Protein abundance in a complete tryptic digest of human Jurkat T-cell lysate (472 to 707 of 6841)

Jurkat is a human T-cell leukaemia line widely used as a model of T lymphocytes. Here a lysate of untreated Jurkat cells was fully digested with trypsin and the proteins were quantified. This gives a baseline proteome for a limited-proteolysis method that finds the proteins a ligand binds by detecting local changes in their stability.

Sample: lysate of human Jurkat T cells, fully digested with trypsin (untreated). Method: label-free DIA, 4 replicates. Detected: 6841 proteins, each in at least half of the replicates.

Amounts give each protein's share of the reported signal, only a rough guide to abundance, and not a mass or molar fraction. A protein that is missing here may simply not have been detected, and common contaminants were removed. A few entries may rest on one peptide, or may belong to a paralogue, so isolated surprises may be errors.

* RNA-binding protein FUS (FUS) [P35637]; 0.036%
* Crk-like protein (CRKL) [P46109]; 0.036%
* Serine/threonine-protein phosphatase 2A 65 kDa regulatory subunit A alpha isoform (PPP2R1A) [P30153]; 0.036%
* Platelet-activating factor acetylhydrolase IB subunit beta (PAFAH1B1) [P43034]; 0.036%
* Protein mago nashi homolog 2 (MAGOHB) [Q96A72]; 0.036%
* Methylosome protein WDR77 (WDR77) [Q9BQA1]; 0.036%
* Single-stranded DNA-binding protein, mitochondrial (SSBP1) [Q04837]; 0.036%
* Glutathione S-transferase LANCL1 (LANCL1) [O43813]; 0.036%
* Filamin-A (FLNA) [P21333]; 0.036%
* Inositol monophosphatase 1 (IMPA1) [P29218]; 0.036%
* Nuclear transport factor 2 (NUTF2) [P61970]; 0.036%
* AP-4 complex accessory subunit RUSC2 (RUSC2) [Q8N2Y8]; 0.035%
* Histone deacetylase 1 (HDAC1) [Q13547]; 0.035%
* Thioredoxin domain-containing protein 17 (TXNDC17) [Q9BRA2]; 0.035%
* Sorbitol dehydrogenase (SORD) [Q00796]; 0.035%
* Transcription elongation factor A protein 1 (TCEA1) [P23193]; 0.035%
* Histone H1.10 (H1-10) [Q92522]; 0.035%
* Serine/threonine-protein kinase PAK 2 (PAK2) [Q13177]; 0.034%
* Heat shock protein 105 kDa (HSPH1) [Q92598]; 0.034%
* Cathepsin D (CTSD) [P07339]; 0.034%
* Peptidyl-prolyl cis-trans isomerase FKBP3 (FKBP3) [Q00688]; 0.034%
* EMILIN-3 (EMILIN3) [Q9NT22]; 0.034%
* Lamina-associated polypeptide 2, isoform alpha (TMPO) [P42166]; 0.034%
* Programmed cell death 6-interacting protein (PDCD6IP) [Q8WUM4]; 0.034%
* UMP-CMP kinase (CMPK1) [P30085]; 0.034%
* Histone H2A.Z (H2AZ1/H2AZ2) [P0C0S5]; 0.034%
* Putative RNA-binding protein Luc7-like 2 (LUC7L2) [Q9Y383]; 0.034%
* RNA-binding protein 8A (RBM8A) [Q9Y5S9]; 0.034%
* Uncharacterized protein C10orf67, mitochondrial (C10orf67) [Q8IYJ2]; 0.034%
* Complement component 1 Q subcomponent-binding protein, mitochondrial (C1QBP) [Q07021]; 0.034%
* Phenylalanine--tRNA ligase beta subunit (FARSB) [Q9NSD9]; 0.034%
* Protein disulfide-isomerase A4 (PDIA4) [P13667]; 0.034%
* Exportin-1 (XPO1) [O14980]; 0.034%
* Histone H3.2 (H3C15) [Q71DI3]; 0.033%
* Small nuclear ribonucleoprotein G (SNRPG) [P62308]; 0.033%
* Pre-mRNA-splicing factor ATP-dependent RNA helicase DHX16 (DHX16) [O60231]; 0.033%
* Aminoacyl tRNA synthase complex-interacting multifunctional protein 2 (AIMP2) [Q13155]; 0.033%
* Cell cycle and apoptosis regulator protein 2 (CCAR2) [Q8N163]; 0.033%
* DnaJ homolog subfamily C member 8 (DNAJC8) [O75937]; 0.033%
* Protein FAM98B (FAM98B) [Q52LJ0]; 0.033%
* Mitotic checkpoint protein BUB3 (BUB3) [O43684]; 0.033%
* 26S proteasome non-ATPase regulatory subunit 3 (PSMD3) [O43242]; 0.033%
* Citrate synthase, mitochondrial (CS) [O75390]; 0.033%
* CYFIP-related Rac1 interactor B (CYRIB) [Q9NUQ9]; 0.033%
* D-dopachrome decarboxylase (DDT) [P30046]; 0.033%
* Programmed cell death protein 5 (PDCD5) [O14737]; 0.033%
* 116 kDa U5 small nuclear ribonucleoprotein component (EFTUD2) [Q15029]; 0.033%
* S-phase kinase-associated protein 1 (SKP1) [P63208]; 0.032%
* Heterogeneous nuclear ribonucleoprotein A/B (HNRNPAB) [Q99729]; 0.032%
* RuvB-like 1 (RUVBL1) [Q9Y265]; 0.032%
* Serine/threonine-protein phosphatase PP1-alpha catalytic subunit (PPP1CA) [P62136]; 0.032%
* Translin (TSN) [Q15631]; 0.032%
* Eukaryotic translation initiation factor 3 subunit D (EIF3D) [O15371]; 0.032%
* Coatomer subunit alpha (COPA) [P53621]; 0.032%
* Ribose-phosphate pyrophosphokinase 1 (PRPS1) [P60891]; 0.032%
* Eukaryotic translation initiation factor 2 subunit 3 (EIF2S3) [P41091]; 0.032%
* Cyclin-dependent kinase 6 (CDK6) [Q00534]; 0.032%
* Eukaryotic translation elongation factor 1 epsilon-1 (EEF1E1) [O43324]; 0.032%
* Glucosamine-6-phosphate deaminase 1 (GNPDA1) [P46926]; 0.032%
* Prefoldin subunit 3 (VBP1) [P61758]; 0.032%
* Proteasome subunit beta type-8 (PSMB8) [P28062]; 0.032%
* Calcium-regulated heat-stable protein 1 (CARHSP1) [Q9Y2V2]; 0.032%
* Leucine-rich repeat-containing protein 47 (LRRC47) [Q8N1G4]; 0.032%
* Tumor protein D52 (TPD52) [P55327]; 0.032%
* Serine/arginine-rich splicing factor 6 (SRSF6) [Q13247]; 0.032%
* Prefoldin subunit 1 (PFDN1) [O60925]; 0.031%
* Splicing factor 1 (SF1) [Q15637]; 0.031%
* Major vault protein (MVP) [Q14764]; 0.031%
* Large ribosomal subunit protein eL29 (RPL29) [P47914]; 0.031%
* Septin-11 (SEPTIN11) [Q9NVA2]; 0.031%
* TATA-binding protein-associated factor 2N (TAF15) [Q92804]; 0.031%
* Vacuolar protein sorting-associated protein 35 (VPS35) [Q96QK1]; 0.031%
* Small glutamine-rich tetratricopeptide repeat-containing protein alpha (SGTA) [O43765]; 0.031%
* Non-selective voltage-gated ion channel VDAC1 (VDAC1) [P21796]; 0.031%
* U6 snRNA-associated Sm-like protein LSm7 (LSM7) [Q9UK45]; 0.031%
* Polypyrimidine tract-binding protein 2 (PTBP2) [Q9UKA9]; 0.031%
* 26S proteasome regulatory subunit 6B (PSMC4) [P43686]; 0.031%
* Calponin-2 (CNN2) [Q99439]; 0.031%
* Tubulin alpha-1C chain (TUBA1C) [Q9BQE3]; 0.031%
* Leucine--tRNA ligase, cytoplasmic (LARS1) [Q9P2J5]; 0.031%
* Fructose-bisphosphate aldolase C (ALDOC) [P09972]; 0.03%
* Glutaredoxin-1 (GLRX) [P35754]; 0.03%
* Microtubule-associated protein RP/EB family member 1 (MAPRE1) [Q15691]; 0.03%
* Small nuclear ribonucleoprotein F (SNRPF) [P62306]; 0.03%
* Eukaryotic translation initiation factor 3 subunit I (EIF3I) [Q13347]; 0.03%
* 26S proteasome regulatory subunit 8 (PSMC5) [P62195]; 0.03%
* Omega-amidase NIT2 (NIT2) [Q9NQR4]; 0.03%
* 26S proteasome non-ATPase regulatory subunit 14 (PSMD14) [O00487]; 0.03%
* Gamma-enolase (ENO2) [P09104]; 0.03%
* TIP41-like protein (TIPRL) [O75663]; 0.03%
* Medium-chain specific acyl-CoA dehydrogenase, mitochondrial (ACADM) [P11310]; 0.03%
* Protein phosphatase 1G (PPM1G) [O15355]; 0.03%
* Guanine nucleotide-binding protein G(i) subunit alpha-2 (GNAI2) [P04899]; 0.03%
* UV excision repair protein RAD23 homolog A (RAD23A) [P54725]; 0.03%
* Annexin A5 (ANXA5) [P08758]; 0.03%
* Fumarate hydratase, mitochondrial (FH) [P07954]; 0.03%
* Eukaryotic peptide chain release factor GTP-binding subunit ERF3A (GSPT1) [P15170]; 0.03%
* AH receptor-interacting protein (AIP) [O00170]; 0.029%
* COP9 signalosome complex subunit 1 (GPS1) [Q13098]; 0.029%
* Phosphopentomutase (PGM2) [Q96G03]; 0.029%
* NEDD8-conjugating enzyme Ubc12 (UBE2M) [P61081]; 0.029%
* Eukaryotic translation initiation factor 4H (EIF4H) [Q15056]; 0.029%
* Coactosin-like protein (COTL1) [Q14019]; 0.029%
* 26S proteasome non-ATPase regulatory subunit 2 (PSMD2) [Q13200]; 0.029%
* Thymidylate synthase (TYMS) [P04818]; 0.029%
* Heterogeneous nuclear ribonucleoprotein R (HNRNPR) [O43390]; 0.029%
* Enhancer of mRNA-decapping protein 4 (EDC4) [Q6P2E9]; 0.029%
* Glia maturation factor gamma (GMFG) [O60234]; 0.029%
* Large neutral amino acids transporter small subunit 1 (SLC7A5) [Q01650]; 0.029%
* Histidine--tRNA ligase, cytoplasmic (HARS1) [P12081]; 0.029%
* Ras-related protein Rab-1B (RAB1B) [Q9H0U4]; 0.029%
* 26S proteasome non-ATPase regulatory subunit 13 (PSMD13) [Q9UNM6]; 0.029%
* Transportin-1 (TNPO1) [Q92973]; 0.029%
* MYG1 exonuclease (MYG1) [Q9HB07]; 0.029%
* Poly(U)-binding-splicing factor PUF60 (PUF60) [Q9UHX1]; 0.028%
* Vacuolar protein sorting-associated protein VTA1 homolog (VTA1) [Q9NP79]; 0.028%
* RNA cytosine C(5)-methyltransferase NSUN2 (NSUN2) [Q08J23]; 0.028%
* 14-3-3 protein eta (YWHAH) [Q04917]; 0.028%
* Cytosol aminopeptidase (LAP3) [P28838]; 0.028%
* Large ribosomal subunit protein eL42 (RPL36A) [P83881]; 0.028%
* Matrin-3 (MATR3) [P43243]; 0.028%
* SERPINE1 mRNA-binding protein 1 (SERBP1) [Q8NC51]; 0.028%
* Probable ATP-dependent RNA helicase DDX46 (DDX46) [Q7L014]; 0.028%
* BH3-interacting domain death agonist (BID) [P55957]; 0.028%
* 26S proteasome non-ATPase regulatory subunit 1 (PSMD1) [Q99460]; 0.028%
* Aldo-keto reductase family 1 member A1 (AKR1A1) [P14550]; 0.028%
* Replication factor C subunit 4 (RFC4) [P35249]; 0.028%
* Spliceosome RNA helicase DDX39B (DDX39B) [Q13838]; 0.028%
* 26S proteasome non-ATPase regulatory subunit 8 (PSMD8) [P48556]; 0.028%
* GAS2-like protein 1 (GAS2L1) [Q99501]; 0.028%
* HLA class I histocompatibility antigen, A alpha chain (HLA-A) [P04439]; 0.028%
* Large ribosomal subunit protein eL43 (RPL37A) [P61513]; 0.028%
* Eukaryotic translation initiation factor 3 subunit J (EIF3J) [O75822]; 0.028%
* Eukaryotic translation initiation factor 3 subunit E (EIF3E) [P60228]; 0.028%
* Clathrin light chain A (CLTA) [P09496]; 0.027%
* Annexin A7 (ANXA7) [P20073]; 0.027%
* Serine/threonine-protein kinase OSR1 (OXSR1) [O95747]; 0.027%
* Heterogeneous nuclear ribonucleoprotein F (HNRNPF) [P52597]; 0.027%
* DNA-dependent protein kinase catalytic subunit (PRKDC) [P78527]; 0.027%
* Replication factor C subunit 2 (RFC2) [P35250]; 0.027%
* Platelet-activating factor acetylhydrolase IB subunit alpha2 (PAFAH1B2) [P68402]; 0.027%
* Prefoldin subunit 6 (PFDN6) [O15212]; 0.027%
* Replication protein A 70 kDa DNA-binding subunit (RPA1) [P27694]; 0.027%
* Malignant T-cell-amplified sequence 1 (MCTS1) [Q9ULC4]; 0.027%
* Protein disulfide-isomerase A6 (PDIA6) [Q15084]; 0.027%
* Selenide, water dikinase 1 (SEPHS1) [P49903]; 0.027%
* Coatomer subunit delta (ARCN1) [P48444]; 0.027%
* SH2 domain-containing protein 1A (SH2D1A) [O60880]; 0.027%
* Ras-related protein Rab-7a (RAB7A) [P51149]; 0.027%
* Phosphoserine phosphatase (PSPH) [P78330]; 0.027%
* AP-2 complex subunit beta (AP2B1) [P63010]; 0.027%
* THO complex subunit 4 (ALYREF) [Q86V81]; 0.027%
* DnaJ homolog subfamily B member 1 (DNAJB1) [P25685]; 0.027%
* Protein CutA (CUTA) [O60888]; 0.027%
* Eukaryotic translation initiation factor 3 subunit H (EIF3H) [O15372]; 0.027%
* Dynamin-binding protein (DNMBP) [Q6XZF7]; 0.027%
* Adenylosuccinate lyase (ADSL) [P30566]; 0.027%
* Heterogeneous nuclear ribonucleoprotein U-like protein 1 (HNRNPUL1) [Q9BUJ2]; 0.026%
* 28 kDa heat- and acid-stable phosphoprotein (PDAP1) [Q13442]; 0.026%
* Calpain small subunit 1 (CAPNS1) [P04632]; 0.026%
* Valine--tRNA ligase (VARS1) [P26640]; 0.026%
* Septin-6 (SEPTIN6) [Q14141]; 0.026%
* Tryptophan--tRNA ligase, cytoplasmic (WARS1) [P23381]; 0.026%
* Calpain-1 catalytic subunit (CAPN1) [P07384]; 0.026%
* Regulator of chromosome condensation (RCC1) [P18754]; 0.026%
* 26S proteasome non-ATPase regulatory subunit 7 (PSMD7) [P51665]; 0.026%
* 26S proteasome non-ATPase regulatory subunit 9 (PSMD9) [O00233]; 0.026%
* Pyridoxal phosphate homeostasis protein (PLPBP) [O94903]; 0.026%
* Ras GTPase-activating protein-binding protein 1 (G3BP1) [Q13283]; 0.026%
* Phosphoglucomutase-1 (PGM1) [P36871]; 0.026%
* RNA-binding protein EWS (EWSR1) [Q01844]; 0.026%
* cAMP-dependent protein kinase type I-alpha regulatory subunit (PRKAR1A) [P10644]; 0.026%
* Proteasome inhibitor PI31 subunit (PSMF1) [Q92530]; 0.026%
* Eukaryotic translation initiation factor 3 subunit L (EIF3L) [Q9Y262]; 0.026%
* RNA transcription, translation and transport factor protein (RTRAF) [Q9Y224]; 0.026%
* Eukaryotic translation initiation factor 5 (EIF5) [P55010]; 0.026%
* Eukaryotic peptide chain release factor subunit 1 (ETF1) [P62495]; 0.026%
* DnaJ homolog subfamily A member 2 (DNAJA2) [O60884]; 0.026%
* Protein arginine N-methyltransferase 1 (PRMT1) [Q99873]; 0.026%
* Serine/arginine-rich splicing factor 3 (SRSF3) [P84103]; 0.026%
* Enolase-phosphatase E1 (ENOPH1) [Q9UHY7]; 0.025%
* Na(+)/H(+) exchange regulatory cofactor NHE-RF1 (NHERF1) [O14745]; 0.025%
* Splicing factor U2AF 35 kDa subunit (U2AF1) [Q01081]; 0.025%
* Aspartate aminotransferase, cytoplasmic (GOT1) [P17174]; 0.025%
* Splicing factor 3B subunit 4 (SF3B4) [Q15427]; 0.025%
* Methylosome subunit pICln (CLNS1A) [P54105]; 0.025%
* Mitogen-activated protein kinase 6 (MAPK6) [Q16659]; 0.025%
* Filamin-B (FLNB) [O75369]; 0.025%
* Rap1 GTPase-GDP dissociation stimulator 1 (RAP1GDS1) [P52306]; 0.025%
* Heterochromatin protein 1-binding protein 3 (HP1BP3) [Q5SSJ5]; 0.025%
* Protein kinase C alpha type (PRKCA) [P17252]; 0.025%
* THUMP domain-containing protein 1 (THUMPD1) [Q9NXG2]; 0.025%
* Serrate RNA effector molecule homolog (SRRT) [Q9BXP5]; 0.024%
* U6 snRNA-associated Sm-like protein LSm4 (LSM4) [Q9Y4Z0]; 0.024%
* U1 small nuclear ribonucleoprotein 70 kDa (SNRNP70) [P08621]; 0.024%
* Serine/threonine-protein phosphatase 2A 55 kDa regulatory subunit B alpha isoform (PPP2R2A) [P63151]; 0.024%
* Flap endonuclease 1 (FEN1) [P39748]; 0.024%
* Destrin (DSTN) [P60981]; 0.024%
* Glutathione S-transferase Mu 1 (GSTM1) [P09488]; 0.024%
* UV excision repair protein RAD23 homolog B (RAD23B) [P54727]; 0.024%
* Serine/threonine-protein phosphatase 2A 56 kDa regulatory subunit delta isoform (PPP2R5D) [Q14738]; 0.024%
* Phosphatidylinositol transfer protein beta isoform (PITPNB) [P48739]; 0.024%
* Phenylalanine--tRNA ligase alpha subunit (FARSA) [Q9Y285]; 0.024%
* Beta-catenin-like protein 1 (CTNNBL1) [Q8WYA6]; 0.024%
* BUB3-interacting and GLEBS motif-containing protein ZNF207 (ZNF207) [O43670]; 0.024%
* 26S proteasome regulatory subunit 10B (PSMC6) [P62333]; 0.024%
* Heterogeneous nuclear ribonucleoprotein L (HNRNPL) [P14866]; 0.024%
* eIF5-mimic protein 2 (BZW1) [Q7L1Q6]; 0.024%
* Twinfilin-2 (TWF2) [Q6IBS0]; 0.024%
* Alpha-centractin (ACTR1A) [P61163]; 0.024%
* Sodium/potassium-transporting ATPase subunit alpha-1 (ATP1A1) [P05023]; 0.024%
* Parathymosin (PTMS) [P20962]; 0.024%
* Dihydrolipoyl dehydrogenase, mitochondrial (DLD) [P09622]; 0.024%
* TAR DNA-binding protein 43 (TARDBP) [Q13148]; 0.024%
* High mobility group protein B3 (HMGB3) [O15347]; 0.024%
* Ribonuclease H2 subunit B (RNASEH2B) [Q5TBB1]; 0.024%
* Serine/threonine-protein phosphatase 5 (PPP5C) [P53041]; 0.024%
* Serine/threonine-protein kinase Nek7 (NEK7) [Q8TDX7]; 0.023%
* Ribonucleases P/MRP protein subunit POP1 (POP1) [Q99575]; 0.023%
* Monoacylglycerol lipase ABHD2 (ABHD2) [P08910]; 0.023%
* Eukaryotic translation initiation factor 2 subunit 2 (EIF2S2) [P20042]; 0.023%
* Proteasome subunit beta type-5 (PSMB5) [P28074]; 0.023%
* Eukaryotic translation initiation factor 3 subunit G (EIF3G) [O75821]; 0.023%
* Small ubiquitin-related modifier 1 (SUMO1) [P63165]; 0.023%
* Eukaryotic translation initiation factor 6 (EIF6) [P56537]; 0.023%
* Host cell factor 1 (HCFC1) [P51610]; 0.023%
* N-alpha-acetyltransferase 15, NatA auxiliary subunit (NAA15) [Q9BXJ9]; 0.023%
* Heat shock 70 kDa protein 1A (HSPA1A/HSPA1B) [P0DMV8]; 0.023%
* Tumor protein D54 (TPD52L2) [O43399]; 0.023%
* EF-hand domain-containing protein D2 (EFHD2) [Q96C19]; 0.023%
* Apoptosis inhibitor 5 (API5) [Q9BZZ5]; 0.023%
* C-terminal-binding protein 1 (CTBP1) [Q13363]; 0.023%
* Integrin-linked kinase-associated serine/threonine phosphatase 2C (ILKAP) [Q9H0C8]; 0.023%
* Alpha-soluble NSF attachment protein (NAPA) [P54920]; 0.023%
* Isocitrate dehydrogenase [NAD] subunit alpha, mitochondrial (IDH3A) [P50213]; 0.023%
* Large ribosomal subunit protein eL19 (RPL19) [P84098]; 0.023%